Mouse embryonic stem cells after 48 hours of mTOR inhibition versus untreated (rows 1–125 of 250)

Mouse E14 embryonic stem cells were treated with a chemical mTOR inhibitor for 48 hours, by which time they are entering a paused, diapause-like state, and compared with untreated cells. In this state the cells slow growth and shift their metabolism, including towards breakdown of amino acids and fatty acids.

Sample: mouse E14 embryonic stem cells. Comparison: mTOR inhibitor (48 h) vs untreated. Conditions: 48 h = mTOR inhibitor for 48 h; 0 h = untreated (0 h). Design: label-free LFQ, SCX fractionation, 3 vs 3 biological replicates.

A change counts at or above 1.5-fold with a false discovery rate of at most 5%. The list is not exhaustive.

Of 4953 proteins tested, 137 were higher and 113 lower in “48 h” than in “0 h”.

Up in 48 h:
H2ac20/Hist2h2aa1 Histone H2A type 2-C [Q64523] — 8.6-fold
Col18a1 Collagen alpha-1(XVIII) chain [P39061] — 5.3-fold
Deptor DEP domain-containing mTOR-interacting protein [Q570Y9] — 4.8-fold
Bdh2 Dehydrogenase/reductase SDR family member 6 [Q8JZV9] — 3.8-fold
Pdcd4 Programmed cell death protein 4 [Q61823] — 3.7-fold
Ephx2 Bifunctional epoxide hydrolase 2 [P34914] — 3.6-fold
Ptprf Receptor-type tyrosine-protein phosphatase F [A2A8L5] — 3.6-fold
Eif4g3 Eukaryotic translation initiation factor 4 gamma 3 [Q80XI3] — 3.5-fold
Phf11 PHD finger protein 11 [A6H5X4] — 3.1-fold
Sh3d19 SH3 domain-containing protein 19 [Q91X43] — 3-fold
Calb2 Calretinin [Q08331] — 3-fold
Scamp1 Secretory carrier-associated membrane protein 1 [Q8K021] — 2.9-fold
Mettl27 Methyltransferase like 27 [Q8BGM4] — 2.9-fold
Rmdn1 Regulator of microtubule dynamics protein 1 [Q9DCV4] — 2.8-fold
Ddah2 Putative hydrolase DDAH2 [Q99LD8] — 2.8-fold
Fn1 Fibronectin [P11276] — 2.7-fold
Nucks1 Nuclear ubiquitous casein and cyclin-dependent kinase substrate 1 [Q80XU3] — 2.6-fold
Pcif1 mRNA (2'-O-methyladenosine-N(6)-)-methyltransferase [P59114] — 2.6-fold
Fstl1 Follistatin-related protein 1 [Q62356] — 2.5-fold
Aldh6a1 Methylmalonate-semialdehyde/malonate-semialdehyde dehydrogenase [acylating], mitochondrial [Q9EQ20] — 2.5-fold
Dgka Diacylglycerol kinase alpha [O88673] — 2.5-fold
Vwa8 von Willebrand factor A domain-containing protein 8 [Q8CC88] — 2.5-fold
C2cd5 C2 domain-containing protein 5 [Q7TPS5] — 2.5-fold
Enpp3 Ectonucleotide pyrophosphatase/phosphodiesterase family member 3 [Q6DYE8] — 2.4-fold
Dzip3 E3 ubiquitin-protein ligase DZIP3 [Q7TPV2] — 2.4-fold
Hexb Beta-hexosaminidase subunit beta [P20060] — 2.4-fold
Agrn Agrin [A2ASQ1] — 2.4-fold
Dnajc6 Auxilin [Q80TZ3] — 2.4-fold
Grn Progranulin [P28798] — 2.4-fold
Fahd1 Oxaloacetate tautomerase FAHD1, mitochondrial [Q8R0F8] — 2.4-fold
Ago1 Protein argonaute-1 [Q8CJG1] — 2.4-fold
H1f10 H1 histone family, member X [Q80ZM5] — 2.3-fold
Ptgfrn Prostaglandin F2 receptor negative regulator [Q9WV91] — 2.3-fold
Thnsl1 Threonine synthase-like 1 [Q8BH55] — 2.3-fold
Phf21a PHD finger protein 21A [Q6ZPK0] — 2.3-fold
Baz2b Bromodomain adjacent to zinc finger domain protein 2B [A2AUY4] — 2.3-fold
Gstz1 Maleylacetoacetate isomerase [Q9WVL0] — 2.3-fold
Zranb3 DNA annealing helicase and endonuclease ZRANB3 [Q6NZP1] — 2.3-fold
Ank3 Ankyrin-3 [G5E8K5] — 2.2-fold
Alpl Alkaline phosphatase, tissue-nonspecific isozyme [P09242] — 2.2-fold
Cbr4 3-oxoacyl-[acyl-carrier-protein] reductase [Q91VT4] — 2.2-fold
Lima1 LIM domain and actin-binding protein 1 [Q9ERG0] — 2.2-fold
Glb1 Beta-galactosidase [P23780] — 2.2-fold
Pcca Propionyl-CoA carboxylase alpha chain, mitochondrial [Q91ZA3] — 2.1-fold
Vwa5a von Willebrand factor A domain-containing protein 5A [Q99KC8] — 2.1-fold
Ldhb L-lactate dehydrogenase B chain [P16125] — 2.1-fold
Prkdc DNA-dependent protein kinase catalytic subunit [P97313] — 2.1-fold
Rad23a UV excision repair protein RAD23 homolog A [P54726] — 2.1-fold
Apoe Apolipoprotein E [P08226] — 2.1-fold
Nnt NAD(P) transhydrogenase, mitochondrial [Q61941] — 2.1-fold
Clybl Citramalyl-CoA lyase, mitochondrial [Q8R4N0] — 2-fold
Ctsa Lysosomal protective protein [P16675] — 2-fold
Gprasp1 G-protein coupled receptor-associated sorting protein 1 [Q5U4C1] — 2-fold
Usp28 Ubiquitin carboxyl-terminal hydrolase 28 [Q5I043] — 2-fold
Ogdhl 2-oxoglutarate dehydrogenase-like, mitochondrial [E9Q7L0] — 2-fold
Wee1 Wee1-like protein kinase [P47810] — 2-fold
Akap9 A-kinase anchor protein 9 [Q70FJ1] — 1.9-fold
Ezh1 Histone-lysine N-methyltransferase EZH1 [P70351] — 1.9-fold
Dock6 Dedicator of cytokinesis protein 6 [Q8VDR9] — 1.9-fold
Prim2 DNA primase large subunit [P33610] — 1.9-fold
Macroh2a1 Core histone macro-H2A.1 [Q9QZQ8] — 1.9-fold
Rps6ka5 Ribosomal protein S6 kinase alpha-5 [Q8C050] — 1.9-fold
Prpf40b Pre-mRNA-processing factor 40 homolog B [Q80W14] — 1.9-fold

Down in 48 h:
Grb10 Growth factor receptor-bound protein 10 [Q60760] — 5.1-fold
Ireb2 Iron-responsive element-binding protein 2 [Q811J3] — 4.4-fold
Cdc34 Ubiquitin-conjugating enzyme E2 R1 [Q8CFI2] — 3.5-fold
Amd1/Amd2 S-adenosylmethionine decarboxylase proenzyme 1 [P0DMN7] — 3.4-fold
Pmm1 Phosphomannomutase 1 [O35621] — 3-fold
Baiap2 BAR/IMD domain-containing adapter protein 2 [Q8BKX1] — 3-fold
Riok2 Serine/threonine-protein kinase RIO2 [Q9CQS5] — 2.9-fold
Hmox1 Heme oxygenase 1 [P14901] — 2.7-fold
Mvp Major vault protein [Q9EQK5] — 2.7-fold
Cdc20 Cell division cycle protein 20 homolog [Q9JJ66] — 2.7-fold
Lrrc34 Leucine-rich repeat-containing protein 34 [Q9DAM1] — 2.6-fold
Klhl13 Kelch-like protein 13 [Q80TF4] — 2.6-fold
Tpm2 Tropomyosin beta chain [P58774] — 2.6-fold
Vim Vimentin [P20152] — 2.6-fold
Eppk1 Epiplakin [Q8R0W0] — 2.6-fold
Acbd6 Acyl-CoA-binding domain-containing protein 6 [Q9D061] — 2.5-fold
Cnn2 Calponin-2 [Q08093] — 2.5-fold
Sec14l1 SEC14-like protein 1 [A8Y5H7] — 2.4-fold
Psph Phosphoserine phosphatase [Q99LS3] — 2.4-fold
Kbtbd8 Kelch repeat and BTB domain-containing protein 8 [Q3UQV5] — 2.4-fold
Hspa1a/Hspa1b Heat shock 70 kDa protein 1A [Q61696] — 2.3-fold
Dynll2 Dynein light chain 2, cytoplasmic [Q9D0M5] — 2.3-fold
Cbr3 Carbonyl reductase [NADPH] 3 [Q8K354] — 2.2-fold
Serpinb9b R86 [Q9DAV6] — 2.2-fold
Ipo7 Importin-7 [Q9EPL8] — 2.2-fold
Ass1 Argininosuccinate synthase [P16460] — 2.2-fold
Ube2c Ubiquitin-conjugating enzyme E2 C [Q9D1C1] — 2.2-fold
Psrc1 Proline/serine-rich coiled-coil protein 1 [Q9D0P7] — 2.1-fold
Ptcd1 Pentatricopeptide repeat-containing protein 1, mitochondrial [Q8C2E4] — 2.1-fold
Dck Deoxycytidine kinase [P43346] — 2.1-fold
Map1lc3b Microtubule-associated protein 1 light chain 3 beta [Q9CQV6] — 2.1-fold
Csde1 Cold shock domain-containing protein E1 [Q91W50] — 2.1-fold
Ptgr1 Prostaglandin reductase 1 [Q91YR9] — 2.1-fold
Phgdh D-3-phosphoglycerate dehydrogenase [Q61753] — 2.1-fold
Fkbp9 Peptidyl-prolyl cis-trans isomerase FKBP9 [Q9Z247] — 2-fold
Klhdc4 Kelch domain-containing protein 4 [Q921I2] — 2-fold
Alad Delta-aminolevulinic acid dehydratase [P10518] — 2-fold
Ube2s Ubiquitin-conjugating enzyme E2 S [Q921J4] — 2-fold
Dohh Deoxyhypusine hydroxylase [Q99LN9] — 2-fold
Tubb6 Tubulin beta-6 chain [Q922F4] — 2-fold
Nap1l1 Nucleosome assembly protein 1-like 1 [P28656] — 2-fold
Eef1b Elongation factor 1-beta [O70251] — 2-fold
Ccdc124 Coiled-coil domain-containing protein 124 [Q9D8X2] — 1.9-fold
Yrdc Threonylcarbamoyl-AMP synthase [Q3U5F4] — 1.9-fold
Eral1 GTPase Era, mitochondrial [Q9CZU4] — 1.9-fold
Mphosph6 M-phase phosphoprotein 6 [Q9D1Q1] — 1.9-fold
Ltv1 Protein LTV1 homolog [Q6NSQ7] — 1.9-fold
Ptrhd1 Putative peptidyl-tRNA hydrolase PTRHD1 [D3Z4S3] — 1.9-fold
Cycs Cytochrome c, somatic [P62897] — 1.8-fold
Necap1 Adaptin ear-binding coat-associated protein 1 [Q9CR95] — 1.8-fold
Psat1 Phosphoserine aminotransferase [Q99K85] — 1.8-fold
Aars1 Alanine--tRNA ligase, cytoplasmic [Q8BGQ7] — 1.8-fold
Far1 Fatty acyl-CoA reductase 1 [Q922J9] — 1.8-fold
Akirin2 Akirin-2 [B1AXD8] — 1.8-fold
Fkbp10 Peptidyl-prolyl cis-trans isomerase FKBP10 [Q61576] — 1.8-fold
Abcf2 ATP-binding cassette sub-family F member 2 [Q99LE6] — 1.8-fold
Txndc9 Thioredoxin domain-containing protein 9 [Q9CQ79] — 1.8-fold
Bysl Bystin [O54825] — 1.8-fold
Fasn Fatty acid synthase [P19096] — 1.8-fold
Aprt Adenine phosphoribosyltransferase [P08030] — 1.8-fold
Exoc1 Exocyst complex component 1 [Q8R3S6] — 1.7-fold
Kpna1 Importin subunit alpha-5 [Q60960] — 1.7-fold

Grb10, which mTOR complex 1 phosphorylates and stabilises, falls about five-fold, while Deptor and Pdcd4 rise as expected when mTOR is off. Enzymes of branched-chain amino acid and propionate catabolism (Aldh6a1, Pcca) increase, whereas the polyamine enzyme Amd1 and serine-synthesis enzyme Psph decrease. Cytoskeletal proteins including vimentin, Tpm2 and Cnn2 are also lower.